**tyr Tyrosinase in Danio rerio [F1QDZ4]**

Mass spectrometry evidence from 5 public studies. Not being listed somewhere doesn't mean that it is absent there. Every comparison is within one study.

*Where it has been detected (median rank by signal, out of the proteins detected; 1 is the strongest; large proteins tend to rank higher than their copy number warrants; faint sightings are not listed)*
- embryo	rank 630 of 4600 (2 studies, 610 to 640)
- larval trunk	rank 1300 of 5700 (1 study)
- larva	rank 1900 of 3700 (2 studies, 530 to 3200)